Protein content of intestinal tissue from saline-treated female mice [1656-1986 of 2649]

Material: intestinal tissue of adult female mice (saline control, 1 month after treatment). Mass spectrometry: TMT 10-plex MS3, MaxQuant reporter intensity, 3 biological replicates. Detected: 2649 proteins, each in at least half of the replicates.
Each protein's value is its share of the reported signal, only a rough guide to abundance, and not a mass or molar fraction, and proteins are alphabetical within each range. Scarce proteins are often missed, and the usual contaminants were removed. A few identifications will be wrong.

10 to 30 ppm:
symbol	name
Abcg5	ATP-binding cassette sub-family G member 5
Abhd12	Lysophosphatidylserine lipase ABHD12
Acads	Short-chain specific acyl-CoA dehydrogenase, mitochondrial
Acot7	Cytosolic acyl coenzyme A thioester hydrolase
Acp5	Tartrate-resistant acid phosphatase type 5
Acp6	Lysophosphatidic acid phosphatase type 6
Acyp1	Acylphosphatase-1
Agap1	Arf-GAP with GTPase, ANK repeat and PH domain-containing protein 1
Agr2	Anterior gradient protein 2 homolog
Ahsa1	Activator of 90 kDa heat shock protein ATPase homolog 1
Akr1c14	3-alpha-hydroxysteroid dehydrogenase type 1
Aldh16a1	Aldehyde dehydrogenase family 16 member A1
Aldh1a2	Retinal dehydrogenase 2
Ano10	Anoctamin-10
Anxa7	Annexin A7
Apoe	Apolipoprotein E
Araf/Raf1/Braf	Serine/threonine-protein kinase A-Raf
Arfgef1	Brefeldin A-inhibited guanine nucleotide-exchange protein 1
Arrb1	Beta-arrestin-1
Asrgl1	Isoaspartyl peptidase/L-asparaginase
Atad3a	ATPase family AAA domain-containing protein 3A
Atl3	Atlastin-3
Atox1	Copper transport protein ATOX1
Atp1b3	Sodium/potassium-transporting ATPase subunit beta-3
Atp2b1	Plasma membrane calcium-transporting ATPase 1
Atp6v1c1	V-type proton ATPase subunit C 1
Avil	Advillin
Azgp1	Zinc-alpha-2-glycoprotein
Bcap31	B-cell receptor-associated protein 31
Bcs1l	Mitochondrial chaperone BCS1
Bdh1	D-beta-hydroxybutyrate dehydrogenase, mitochondrial
Blvra	Biliverdin reductase A
Brk1	Protein BRICK1
Bst2	Bone marrow stromal antigen 2
Btnl6	Butyrophilin-like 6
Ca1	Carbonic anhydrase 1
Cad	Multifunctional protein CAD
Calb2	Calretinin
Cald1	Caldesmon 1
Camk2g	Calcium/calmodulin-dependent protein kinase type II subunit gamma
Cavin1	Caveolae-associated protein 1
Cbs	Cystathionine beta-synthase
Ccl6	C-C motif chemokine 6
Cenpv	Centromere protein V
Chl1	Neural cell adhesion molecule L1-like protein
Chp2	Calcineurin B homologous protein 2
Clip1	CAP-Gly domain-containing linker protein 1
Cmpk1	UMP-CMP kinase
Cnnm4/Cnnm2	Metal transporter CNNM4
Cnot9	CCR4-NOT transcription complex subunit 9
Cope	Coatomer subunit epsilon
Copg2	Coatomer subunit gamma-2
Cops3	COP9 signalosome complex subunit 3
Cpd	Carboxypeptidase D
Cpne2	Copine-2
Cpq	Carboxypeptidase Q
Crybg2	Crystallin beta-gamma domain containing 2
Cryzl1	Quinone oxidoreductase-like protein 1
Cstf3	Cleavage stimulation factor subunit 3
Ctsw	Cathepsin W
Cul1	Cullin-1
Cuta	Protein CutA
Cyp3a25	Cytochrome P450 3A25
Cyrib	CYFIP-related Rac1 interactor B
Dazap1	DAZ-associated protein 1
Dctn1	Dynactin subunit 1
Dctn2	Dynactin subunit 2
Dek	Protein DEK
Dhcr24	Delta(24)-sterol reductase
Dhfr	Dihydrofolate reductase
Dhx15	ATP-dependent RNA helicase DHX15
Dip2c	Dip2c protein
Dnajc13	DnaJ heat shock protein family (Hsp40) member C13
Dnm2	Dynamin-2
Dut	Deoxyuridine 5'-triphosphate nucleotidohydrolase
Ebp	3-beta-hydroxysteroid-Delta(8),Delta(7)-isomerase
Edem3	ER degradation-enhancing alpha-mannosidase-like protein 3
Efl1	Elongation factor-like GTPase 1
Eftud2	116 kDa U5 small nuclear ribonucleoprotein component
Eif2b3	Translation initiation factor eIF2B subunit gamma
Eif3d	Eukaryotic translation initiation factor 3 subunit D
Eif3m	Eukaryotic translation initiation factor 3 subunit M
Eif5b	Eukaryotic translation initiation factor 5B
Elapor1	Endosome/lysosome-associated apoptosis and autophagy regulator 1
Eno2	Gamma-enolase
Enoph1	Enolase-phosphatase E1
Enpp4	Bis(5'-adenosyl)-triphosphatase enpp4
Entpd2	Ectonucleoside triphosphate diphosphohydrolase 2
Eps15	Epidermal growth factor receptor substrate 15
Eps8l2	Epidermal growth factor receptor kinase substrate 8-like protein 2
Eri3	ERI1 exoribonuclease 3
Exoc2	Exocyst complex component 2
F12	Coagulation factor XII
Fah	Fumarylacetoacetase
Fam234b	Protein FAM234B
Farsb	Phenylalanine--tRNA ligase beta subunit
Fbl	rRNA 2'-O-methyltransferase fibrillarin
Fbln5	Fibulin-5
Fmo2	Dimethylaniline monooxygenase [N-oxide-forming] 2
Fmr1	Fragile X messenger ribonucleoprotein 1
Fntb	Protein farnesyltransferase subunit beta
Fto	Alpha-ketoglutarate-dependent dioxygenase FTO
Fv4	MLV-related proviral Env polyprotein
G3bp1	Ras GTPase-activating protein-binding protein 1
Gaa	Lysosomal alpha-glucosidase
Galnt10	Polypeptide N-acetylgalactosaminyltransferase 10
Galnt2	Polypeptide N-acetylgalactosaminyltransferase 2
Galnt6	Polypeptide N-acetylgalactosaminyltransferase 6
Gar1	H/ACA ribonucleoprotein complex subunit 1
Gdpd2	Glycerophosphoinositol inositolphosphodiesterase GDPD2
Gemin5	Gem-associated protein 5
Get3	ATPase GET3
Gfus	GDP-L-fucose synthase
Ggct	Gamma-glutamylcyclotransferase
Gimap4	GTPase IMAP family member 4
Glrx3	Glutaredoxin-3
Gls	Glutaminase kidney isoform, mitochondrial
Glul	Glutamine synthetase
Glyr1	Cytokine-like nuclear factor N-PAC
Gna13	Guanine nucleotide-binding protein subunit alpha-13
Gng2	Guanine nucleotide-binding protein G(I)/G(S)/G(O) subunit gamma-2
Golm1	Golgi membrane protein 1
Gramd2b	GRAM domain-containing protein 2B
Grpel1	GrpE protein homolog 1, mitochondrial
H2-DMa	Class II histocompatibility antigen, M alpha chain
H2-Q10	H-2 class I histocompatibility antigen, Q10 alpha chain
Hdgf	Hepatoma-derived growth factor
Hdhd2	Haloacid dehalogenase-like hydrolase domain-containing protein 2
Hgf	Hepatocyte growth factor
Hint3	Adenosine 5'-monophosphoramidase HINT3
Hist1h2ap/H2ac6/H2ac8/…	Histone H2A type 1-P
Hm13	Signal peptide peptidase
Hmgb3	High mobility group protein B3
Hsd17b13	17-beta-hydroxysteroid dehydrogenase 13
Hsph1	Heat shock protein 105 kDa
Huwe1	E3 ubiquitin-protein ligase HUWE1
Hyou1	Hypoxia up-regulated protein 1
Icam2	Intercellular adhesion molecule 2
Ifi30	Gamma-interferon-inducible lysosomal thiol reductase
Ifit1bl2	Interferon induced protein with tetratricopeptide repeats 1B like 2
Ighv14-2	Immunoglobulin heavy variable 14-2
Igkv1-110	Ig kappa chain V-II region 26-10
Igsf3	Immunoglobulin superfamily member 3
Ilf3	Interleukin enhancer-binding factor 3
Ilk	Scaffold protein ILK
Inhca	Inhibitor of carbonic anhydrase
Inpp5a	Inositol polyphosphate-5-phosphatase A
Inpp5b	Type II inositol 1,4,5-trisphosphate 5-phosphatase
Insr	Insulin receptor
Ipo7	Importin-7
Ipo9	Importin-9
Itga9	Integrin alpha-9
Itgb5	Integrin beta-5
Itih2	Inter-alpha-trypsin inhibitor heavy chain H2
Ivns1abp	Influenza virus NS1A-binding protein homolog
Kif5b	Kinesin-1 heavy chain
Kpnb1	Importin subunit beta-1
Lactb2	Endoribonuclease LACTB2
Lama2	Laminin subunit alpha-2
Ldb3	LIM domain-binding protein 3
Lmo7	LIM domain only 7
Lpgat1	Acyl-CoA:lysophosphatidylglycerol acyltransferase 1
Lrrc57	Leucine-rich repeat-containing protein 57
Luc7l2	Putative RNA-binding protein Luc7-like 2
Lypla2	Acyl-protein thioesterase 2
Lzic	Protein LZIC
Magohb/Magoh	Protein mago nashi homolog 2
Mapre1	Microtubule-associated protein RP/EB family member 1
Mat2b	Methionine adenosyltransferase 2 subunit beta
Matr3	Matrin-3
Mccc2	Methylcrotonoyl-CoA carboxylase beta chain, mitochondrial
Memo1	Protein MEMO1
Mix23	Protein MIX23
Mocs1	Molybdenum cofactor biosynthesis protein 1
Mocs2	Molybdopterin synthase catalytic subunit
Mov10	Putative helicase MOV-10
Mt1	Metallothionein 1
Mtco1	Cytochrome c oxidase subunit 1
Mtdh	Protein LYRIC
Mtm1	Myotubularin
Mup6/Mup18	Major urinary protein 6
Myadm	Myeloid-associated differentiation marker
Myg1	MYG1 exonuclease
Myo18a	Unconventional myosin-XVIIIa
Naalad2	N-acetylated-alpha-linked acidic dipeptidase 2
Nadk	NAD kinase
Naprt	Nicotinate phosphoribosyltransferase
Naxd	ATP-dependent (S)-NAD(P)H-hydrate dehydratase
Ncln	BOS complex subunit NCLN
Ndufa12	NADH dehydrogenase [ubiquinone] 1 alpha subcomplex subunit 12
Ndufa2	NADH dehydrogenase [ubiquinone] 1 alpha subcomplex subunit 2
Ndufa9	NADH dehydrogenase [ubiquinone] 1 alpha subcomplex subunit 9, mitochondrial
Ndufb9	NADH dehydrogenase [ubiquinone] 1 beta subcomplex subunit 9
Nhlrc2	NHL repeat-containing protein 2
Nmi	N-myc-interactor
Npc1	NPC intracellular cholesterol transporter 1
Nrbp1	Nuclear receptor-binding protein
Nrp1	Neuropilin-1
Nudt19	Acyl-coenzyme A diphosphatase NUDT19
Nup205	Nucleoporin 205
Opa3	Optic atrophy 3 protein homolog
Osbpl3	Oxysterol-binding protein-related protein 3
Otub1	Ubiquitin thioesterase OTUB1
Oxsr1	Serine/threonine-protein kinase OSR1
P2rx4	P2X purinoceptor 4
Pafah2	Platelet-activating factor acetylhydrolase 2, cytoplasmic
Paics	Bifunctional phosphoribosylaminoimidazole carboxylase/phosphoribosylaminoimidazole succinocarboxamide synthetase
Pak1ip1	p21-activated protein kinase-interacting protein 1
Parp9	Protein mono-ADP-ribosyltransferase PARP9
Pawr	PRKC apoptosis WT1 regulator protein
Pcbd2	Pterin-4-alpha-carbinolamine dehydratase 2
Pcyox1l	Prenylcysteine oxidase 1-like
Pdhx	Pyruvate dehydrogenase protein X component, mitochondrial
Pex7	Peroxisomal targeting signal 2 receptor
Pfkl	ATP-dependent 6-phosphofructokinase, liver type
Pgls	6-phosphogluconolactonase
Pgrmc2	Membrane-associated progesterone receptor component 2
Pla2g15	Lysosomal phospholipase A and acyltransferase
Postn	Periostin
Ppic	Peptidyl-prolyl cis-trans isomerase C
Ppp6r3	Serine/threonine-protein phosphatase 6 regulatory subunit 3
Prkaca/Prkacb	cAMP-dependent protein kinase catalytic subunit alpha
Prkg1	cGMP-dependent protein kinase 1
Prps2	Ribose-phosphate pyrophosphokinase 2
Prpsap1	Phosphoribosyl pyrophosphate synthase-associated protein 1
Psap	Prosaposin
Psmd10	26S proteasome non-ATPase regulatory subunit 10
Psmd13	26S proteasome non-ATPase regulatory subunit 13
Psmd4	26S proteasome non-ATPase regulatory subunit 4
Psmd6	26S proteasome non-ATPase regulatory subunit 6
Psme4	Proteasome activator complex subunit 4
Ptp4a2	Protein tyrosine phosphatase type IVA 2
Ptpa	Serine/threonine-protein phosphatase 2A activator
Ptprc	Receptor-type tyrosine-protein phosphatase C
Pygb	Glycogen phosphorylase, brain form
Rab21	Ras-related protein Rab-21
Rbbp5	Retinoblastoma-binding protein 5
Rbbp9	Serine hydrolase RBBP9
Renbp	N-acylglucosamine 2-epimerase
Rhog	Rho-related GTP-binding protein RhoG
Rims2	Regulating synaptic membrane exocytosis protein 2
Rmdn1	Regulator of microtubule dynamics protein 1
Rnase4	Ribonuclease 4
Rnf181	E3 ubiquitin-protein ligase RNF181
Rpl13	Large ribosomal subunit protein eL13
Rpl19	Large ribosomal subunit protein eL19
Rpl27	Large ribosomal subunit protein eL27
Rps10	Small ribosomal subunit protein eS10
Rraga/Rragb	Ras-related GTP-binding protein A
Rragc/Rragd	Ras-related GTP-binding protein C
Sar1b	Small COPII coat GTPase SAR1B
Sars1	Serine--tRNA ligase, cytoplasmic
Sart3	Spliceosome associated factor 3, U4/U6 recycling protein
Scpep1	Retinoid-inducible serine carboxypeptidase
Sec11a	Signal peptidase complex catalytic subunit SEC11A
Sec22b	Vesicle-trafficking protein SEC22b
Sec23b	Protein transport protein Sec23B
Sec24a	Protein transport protein Sec24A
Sema4b	Semaphorin-4B
Sephs1	Selenide, water dikinase 1
Septin5	Septin-5
Serpind1	Heparin cofactor 2
Setd7	Histone-lysine N-methyltransferase SETD7
Sf3b6	Splicing factor 3B subunit 6
Sfpq	Splicing factor, proline- and glutamine-rich
Sgta	Small glutamine-rich tetratricopeptide repeat-containing protein alpha
Slc16a1	Monocarboxylate transporter 1
Slc23a4	Solute carrier family 23 member 4
Slc25a24	Mitochondrial adenyl nucleotide antiporter SLC25A24
Slc27a2	Long-chain fatty acid transport protein 2
Slc30a7	Zinc transporter 7
Slc44a2	Choline transporter-like protein 2
Slc5a11	Sodium/myo-inositol cotransporter 2
Smarcc1	SWI/SNF complex subunit SMARCC1
Smc3	Structural maintenance of chromosomes protein 3
Smpd2	Sphingomyelin phosphodiesterase 2
Smpdl3a	Cyclic GMP-AMP phosphodiesterase SMPDL3A
Snap23	Synaptosomal-associated protein 23
Snrpb2	U2 small nuclear ribonucleoprotein B''
Soat2	Sterol O-acyltransferase 2
Sorl1	Sortilin-related receptor
Sort1	Sortilin
Spcs2	Signal peptidase complex subunit 2
Spryd7	SPRY domain-containing protein 7
Sptlc1	Serine palmitoyltransferase 1
Srsf7	Serine/arginine-rich splicing factor 7
Strn	Striatin
Supt6h	Transcription elongation factor SPT6
Synpo2	Synaptopodin-2
Tbl1x	F-box-like/WD repeat-containing protein TBL1X
Tcea1	Transcription elongation factor A protein 1
Tecr	Very-long-chain enoyl-CoA reductase
Thnsl2	Threonine synthase-like 2
Tjap1	Tight junction-associated protein 1
Tlr3	Toll-like receptor 3
Tmem109	Voltage-gated monoatomic cation channel TMEM109
Tmem30a	Cell cycle control protein 50A
Tmem30b	Cell cycle control protein 50B
Tmem33	Transmembrane protein 33
Tmprss15	Enteropeptidase
Tmx2	Thioredoxin-related transmembrane protein 2
Tmx3	Protein disulfide-isomerase TMX3
Tnpo1	Transportin-1
Tomm5	Mitochondrial import receptor subunit TOM5 homolog
Top1	DNA topoisomerase 1
Tpmt	Thiopurine S-methyltransferase
Tpp1	Tripeptidyl-peptidase 1
Tra2b	Transformer-2 protein homolog beta
Trap1	Heat shock protein 75 kDa, mitochondrial
Trex1	Three-prime repair exonuclease 1
Tspan15	Tetraspanin-15
Tubb4b/Tubb4a	Tubulin beta-4B chain
Txnl4a	Thioredoxin-like protein 4A
U2surp	U2 snRNP-associated SURP motif-containing protein
Uap1	UDP-N-acetylhexosamine pyrophosphorylase
Ube2k	Ubiquitin-conjugating enzyme E2 K
Ube2l3	Ubiquitin-conjugating enzyme E2 L3
Ube2z	Ubiquitin-conjugating enzyme E2 Z
Ubr4	E3 ubiquitin-protein ligase UBR4
Uqcr10	Cytochrome b-c1 complex subunit 9
Urod	Uroporphyrinogen decarboxylase
Uso1	General vesicular transport factor p115
Usp12	Ubiquitin carboxyl-terminal hydrolase 12
Utrn	Utrophin
Vnn1	Pantetheinase
Vps4b/Vps4a	Vacuolar protein sorting-associated protein 4B
Vta1	Vacuolar protein sorting-associated protein VTA1 homolog
Wdr12	Ribosome biogenesis protein WDR12
Wdr26	WD repeat-containing protein 26
Yy2/Yy1	Transcription factor YY2
Zbtb7b	Zinc finger and BTB domain-containing protein 7B